Srp19 (Signal recognition particle 19 kDa protein), Mus musculus [Q9D7A6]

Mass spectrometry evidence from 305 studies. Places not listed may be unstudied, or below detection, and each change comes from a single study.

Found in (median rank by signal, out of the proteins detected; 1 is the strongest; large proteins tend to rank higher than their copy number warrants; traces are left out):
- pancreas [no. 730 of 7000 (3 studies, 340 to 940)]
- lung fibroblasts [no. 1300 of 7100 (1 study)]
- cancer-associated fibroblasts [no. 1200 of 5500 (1 study)]
- Th2 cells [no. 1500 of 7100 (1 study)]
- reticulocytes [no. 790 of 2000 (1 study)]
- Paneth cells (Mus musculus with Salmonella enterica) [no. 1200 of 4600 (1 study)]
- CD4+ T cells [no. 1700 of 7100 (5 studies, 1300 to 3500)]
- Paneth cells [no. 1400 of 4600 (1 study)]
- BV-2 cells [no. 1600 of 5200 (2 studies, 1200 to 1900)]
- Hoxb8-derived macrophages [no. 1700 of 5100 (2 studies, 950 to 2400)]
- blood progenitor cells [no. 2200 of 8300 (1 study)]
- prostate [no. 1400 of 3100 (2 studies, 1300 to 1400)]
- mast cells [no. 2000 of 6600 (1 study)]
- KPK cells [no. 1500 of 3700 (1 study)]
- CD8+ T cells [no. 2100 of 6600 (11 studies, middle half 1800 to 3700)]
- KP-1 cells [no. 1500 of 3600 (1 study)]
- mIMCD-3 cells [no. 1800 of 4700 (1 study)]
- primary myoblasts [no. 2000 of 6000 (1 study)]
- pancreatic epithelial cells [no. 2000 of 5400 (1 study)]
- B16 cells [no. 2000 of 5600 (1 study)]
- small cell lung cancer cells [no. 2100 of 5700 (1 study)]
- T cells [no. 2200 of 6100 (3 studies, 2100 to 3000)]
- pancreatic islets [no. 2400 of 7200 (4 studies, 920 to 4900)]
- blastocyst [no. 2000 of 5100 (2 studies, 1700 to 2300)]
- preCFU-E bone marrow progenitors [no. 1900 of 4400 (1 study)]
- Hepa 1-6 cells [no. 2200 of 6100 (2 studies, 1900 to 2500)]
- spleen [no. 2600 of 8100 (5 studies, 2300 to 3400)]
- γδT17 cells [no. 2300 of 6100 (1 study)]
- mammary tumor cells [no. 1500 of 2700 (1 study)]
- neural stem cells [no. 2400 of 6500 (2 studies, 2400 to 2500)]
- RAW264.7 cells (Mus musculus with Streptococcus suis) [no. 1600 of 2800 (1 study)]
- blood myeloid cells [no. 2400 of 6000 (1 study)]
- Hoxb8 progenitor cells [no. 2100 of 4800 (1 study)]
- glomerulus [no. 2600 of 7400 (2 studies, 1200 to 4000)]
- splenic red pulp macrophages [no. 2500 of 6400 (1 study)]
- skeletal muscle [no. 2700 of 7500 (2 studies, 2000 to 3400)]
- gastruloids [no. 2200 of 5000 (1 study)]
- lung neutrophils [no. 2100 of 4200 (1 study)]
- round spermatids [no. 2700 of 7000 (1 study)]
- small intestine [no. 2700 of 6900 (1 study)]
- preMegE bone marrow progenitors [no. 2100 of 4200 (1 study)]
- LLC cells [no. 2500 of 5500 (1 study)]
- submandibular gland [no. 2100 of 3900 (1 study)]
- 3T3-L1 adipocytes [no. 1800 of 3000 (1 study)]
- embryonic fibroblasts [no. 2700 of 6400 (17 studies, middle half 1900 to 3400)]
- epididymal white adipose tissue [no. 2300 of 4800 (3 studies, 1100 to 3200)]
- spinal cord stem cell cultures [no. 2900 of 7700 (1 study)]
- pancreatic cancer cells [no. 2800 of 7100 (1 study)]
- hepatocytes [no. 2400 of 5300 (4 studies, 1100 to 3300)]
- iKras PDAC cells [no. 2400 of 5100 (1 study)]
- lineage-negative bone marrow cells [no. 2100 of 4000 (1 study)]
- Ba/F3 cells [no. 2200 of 4300 (2 studies, 1600 to 2900)]
- immortalized bone marrow-derived macrophages [no. 2000 of 3500 (3 studies, 1400 to 4200)]
- liver [no. 2500 of 5200 (50 studies, middle half 2000 to 3100)]
- CGR8 cells [no. 2700 of 6000 (1 study)]
- testis [no. 2800 of 6800 (4 studies, 2000 to 5000)]
- Neuro-2a cells [no. 3000 of 7200 (2 studies, 2400 to 3500)]
- circle of Willis [no. 2200 of 4000 (1 study)]
- calvarial osteoblasts [no. 2400 of 4800 (1 study)]
- primary hepatocytes [no. 2500 of 4900 (2 studies, 2200 to 2700)]
- MutuDC cells [no. 2800 of 6400 (1 study)]
- AML12 cells [no. 2200 of 3700 (1 study)]
- blood basophils [no. 2200 of 3700 (1 study)]
- peritoneal macrophages [no. 3000 of 6800 (1 study)]
- macrophages [no. 2700 of 5500 (2 studies, 2600 to 2700)]
- cytotoxic T cells [no. 2900 of 6600 (5 studies, 1600 to 3200)]
- Pfa1 embryonic fibroblasts [no. 1900 of 2800 (1 study)]
- hepatoma cells [no. 3400 of 8600 (1 study)]
- colon [no. 3400 of 8800 (3 studies, 2500 to 4400)]
- tenocytes [no. 2900 of 6200 (1 study)]
- heart [no. 2600 of 5200 (6 studies, 1500 to 4200)]
- CLU177 cells [no. 2400 of 4100 (1 study)]
- BMA3.1A7 cells [no. 2700 of 5500 (1 study)]
- peritoneal exudate cells [no. 2500 of 4700 (1 study)]
- NCU10K cells [no. 2200 of 3600 (1 study)]
- somites [no. 3200 of 7500 (1 study)]
- ML-1 cells [no. 3100 of 7000 (1 study)]
- head [no. 2900 of 5800 (1 study)]
- posterior presomitic mesoderm [no. 3200 of 7400 (1 study)]
- cortical neurons [no. 2900 of 6000 (3 studies, 2800 to 4500)]
- fibroblasts [no. 3000 of 6400 (2 studies, 2300 to 3700)]
- embryonic stem cells [no. 2700 of 5000 (20 studies, middle half 2200 to 3100)]
- Th17 cells [no. 3000 of 6000 (1 study)]
- anterior presomitic mesoderm [no. 3300 of 7500 (1 study)]
- cultured microglia [no. 3200 of 7000 (1 study)]
- natural killer cells [no. 2600 of 4600 (1 study)]
- embryo [no. 2900 of 5700 (1 study)]
- pericytes [no. 2800 of 5000 (1 study)]
- spermatocytes [no. 3300 of 7000 (1 study)]
- skin fibroblasts [no. 2900 of 5400 (1 study)]
- pluripotent stem cells [no. 3300 of 7000 (1 study)]
- brain endothelial cells [no. 2900 of 5500 (3 studies, 2800 to 3500)]
- dorsal root ganglion [no. 3700 of 8800 (2 studies, 2700 to 4800)]
- retina [no. 2700 of 4500 (5 studies, 2000 to 4100)]
- fetal liver HSPCs [no. 2400 of 3800 (1 study)]
- ileum [no. 3100 of 6100 (1 study)]
- kidney [no. 3600 of 7900 (5 studies, 2600 to 7300)]
- lung [no. 3600 of 8200 (6 studies, 640 to 5200)]
- NIH-3T3 cells [no. 2800 of 4800 (4 studies, 1800 to 3400)]
- cerebral cortex [no. 3400 of 7100 (4 studies, 3000 to 4900)]
- muscle stem cells [no. 3400 of 6900 (1 study)]
- bEnd.3 cells [no. 3000 of 5300 (2 studies, 2700 to 3300)]
- back skin [no. 2500 of 3600 (1 study)]
- T-cell blasts [no. 2700 of 4100 (1 study)]
- cerebellum [no. 3300 of 6300 (2 studies, 3200 to 3400)]
- microglia [no. 3300 of 6100 (6 studies, 1700 to 5800)]
- spermatogonia [no. 3200 of 5900 (2 studies, 3100 to 3300)]
- IMG microglial cells [no. 3700 of 7700 (2 studies, 2500 to 5000)]
- cortical neurons (Mus musculus with West Nile virus) [no. 3000 of 4800 (1 study)]
- left ventricle [no. 3000 of 4900 (1 study)]
- intestine [no. 3800 of 7800 (2 studies, 3200 to 4400)]
- stomach [no. 3800 of 8000 (2 studies, 3000 to 4700)]
- peritoneal mast cells [no. 3000 of 4700 (1 study)]
- heart left ventricle [no. 2800 of 4200 (1 study)]
- RAW264.7 cells [no. 3400 of 6200 (1 study)]
- proximal colon [no. 3400 of 5900 (1 study)]
- MIN6 cells [no. 4000 of 8300 (1 study)]
- cortical cultures (Mus musculus with Human alphaherpesvirus 1) [no. 2800 of 4100 (1 study)]
- hippocampus [no. 3600 of 6600 (7 studies, 2900 to 5100)]
- thoracic aorta [no. 4000 of 7900 (1 study)]
- GT1-7 cells [no. 2900 of 4200 (1 study)]
- aorta [no. 3100 of 4800 (1 study)]
- bone marrow pro/pre-B cells [no. 2900 of 4200 (1 study)]
- cortical cultures [no. 2900 of 4200 (1 study)]
- kidney medullary cells [no. 2900 of 4200 (1 study)]
- LM3 cells [no. 3500 of 5800 (1 study)]
- skin [no. 3400 of 5500 (2 studies, 1900 to 5000)]
- distal colon [no. 3600 of 6000 (1 study)]
- right ventricle [no. 3300 of 5000 (2 studies, 3100 to 3400)]
- lymph node T cells [no. 3900 of 7000 (1 study)]
- brown adipose tissue [no. 4100 of 7900 (1 study)]
- left atrium [no. 3400 of 5500 (1 study)]
- embryonic cerebral cortex [no. 3700 of 6200 (2 studies, 3000 to 4400)]
- colon epithelial cells [no. 3700 of 6200 (2 studies, 2200 to 5200)]
- intestinal epithelial cells [no. 4000 of 7300 (1 study)]
- bone marrow-derived macrophages [no. 3700 of 6300 (6 studies, 2100 to 5100)]
- right atrium [no. 3500 of 5500 (1 study)]
- thalamus [no. 4500 of 8800 (1 study)]
- B16-F10 cells [no. 4200 of 7400 (1 study)]
- mini-oocytes [no. 3800 of 6000 (1 study)]
- visceral adipose tissue [no. 4600 of 8700 (1 study)]
- cardiac outflow tract [no. 3900 of 6200 (1 study)]
- AML cells [no. 3700 of 5600 (1 study)]
- hippocampal neurons [no. 4400 of 8000 (1 study)]
- C2C12 cells [no. 4400 of 7200 (1 study)]
- subcutaneous adipose tissue [no. 4900 of 8700 (1 study)]
- spinal cord [no. 4400 of 6900 (1 study)]
- forebrain [no. 4600 of 7600 (1 study)]
- MH22a cells [no. 4200 of 6300 (1 study)]
- NSC-34 cells [no. 4200 of 6300 (1 study)]
- J774A.1 cells [no. 4100 of 5900 (1 study)]
- brain [no. 4700 of 7500 (7 studies, 630 to 4900)]
- primary neurons [no. 5200 of 9200 (1 study)]
- gonadal white adipocytes [no. 4900 of 7600 (1 study)]
- glomeruli [no. 5600 of 9700 (1 study)]
- spinal cord macrophages [no. 5200 of 8400 (1 study)]
- ovary [no. 5200 of 7900 (1 study)]

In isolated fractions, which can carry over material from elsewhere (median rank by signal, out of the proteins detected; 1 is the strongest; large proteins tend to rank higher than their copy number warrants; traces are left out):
- bone marrow-derived dendritic cells, phagosomes [no. 320 of 2300 (1 study)]
- embryonic stem cells, nucleus [no. 1700 of 6700 (1 study)]
- pluripotent stem cells, chromatin [no. 1600 of 5600 (1 study)]
- cortical neuron soma, soma [no. 1700 of 5800 (1 study)]

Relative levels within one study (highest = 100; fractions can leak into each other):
- fractions of 4T1 cells: 2800 g pellet 100, large extracellular vesicles 49, blebbisomes 21, small extracellular vesicles 16

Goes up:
- primary B cells from mouse lymph nodes, activated in culture; LPS + IL-4 stimulation vs naive: 3.7× (n=3)
- splenic CD23+ B cells from mice, purified and stimulated in vitro; TLR9 ligand added vs none, in wild-type B cells stimulated with anti-IgM and anti-CD40: 1.4× (n=4)
- splenic CD23+ B cells from mice, purified and stimulated in vitro; TLR9 ligand added vs none, in Rock1 knockout B cells stimulated with anti-IgM and anti-CD40: 1.4× (n=4)
- blastocysts from C57BL/6J female x PWK/PhJ male mice, cultured in vitro from 8-cell embryos vs full-grown oocytes of C57BL/6J female mice; blastocyst vs full-grown oocyte: quantified only in Blastocyst (n=2)
- mouse E14Tg2a embryonic stem cells; serum/LIF steady state vs 2iL ground state: 1.5× (n=3)
- mouse embryonic stem cell-derived gastruloids; 48 h vs 0 h: 1.5× (n=3)
- medium conditioned for 24 h by gonadal white adipose tissue adipocytes from high-fat-diet-fed mice; medium from Atg7 knockout adipocytes vs medium from wild type adipocytes, both on high-fat diet: 1.7× (n=4)
- hearts of 26-day-old Bud23 fl/fl mice; Bud23 knockout (Mck-Cre) vs Cre-negative littermate control: quantified only in Bud23 knockout (n=3)
- immortalized mouse macrophages with CRISPR MARCKS knockout; LPS (6 h) vs untreated, in MARCKS knockout cells: 2.3× (n=3)
- mitochondria isolated from liver of adult C3H/HeJ mice; DEN-induced tumor vs saline-treated liver: 3.5× (n=8)
- mitochondria isolated from liver of adult C3H/HeJ mice; DEN-induced tumor vs nontumor tissue of DEN-treated mice: 3.5× (n=9)
- cultured primary mouse mast cells; IL-4 vs untreated: 1.8× (n=4)
- cultured primary mouse mast cells; IgE and IL-4 vs untreated: 1.9× (n=4)
- cultured primary mouse mast cells; IL-4 and IL-33 vs untreated: 2.4× (n=4)
- cultured primary mouse mast cells; IgE, IL-4 and IL-33 vs untreated: 2.7× (n=4)

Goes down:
- secreted proteins in concentrated culture supernatant of mouse 9091 pancreatic cancer cells; trametinib plus nintedanib (3 days) vs untreated: 1.9× (n=3)
- mouse embryonic fibroblasts and early iPSC colonies during reprogramming with Yamanaka factors; CYLD-deficient vs wild-type, day 3 of reprogramming: 1.9× (n=3)
- heart tissue of mice; heterozygous Chchd10 mutant knock-in vs wild type: 1.5× (n=4)
- neutrophils differentiated from mouse Hoxb8 cells for 4 days vs mouse Hoxb8 cell-derived progenitors, before differentiation; day 4 neutrophils vs day 0 progenitors, control cells: 1.7× (n=3)
- quiescent primary lung fibroblasts from mice, grown to confluence in culture; 32 °C vs 37 °C, both in 350 mOsm/l medium: 1.5× (n=2)
- oocytes isolated from mouse ovaries; postnatal day 15 vs day 10: 1.6× (n=6)

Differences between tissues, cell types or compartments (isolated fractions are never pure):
- Mus musculus nuclear extract; kidney vs liver, ZT4: 2.9× lower (n=3)
- Mus musculus nuclear extract; kidney vs liver, ZT7: 2.2× lower (n=3)
- Mus musculus nuclear extract; kidney vs liver, ZT10: 4.9× lower (n=3)
- Mus musculus nuclear extract; lung vs liver, ZT7: 2.7× lower (n=3)
- Mus musculus nuclear extract; lung vs liver, ZT10: 3.2× lower (n=3)
- mouse neural stem cells; nucleus vs whole cell input: 1.8× lower (n=4)
- Mus musculus; pDC vs cDC2: 1.5× higher (n=4)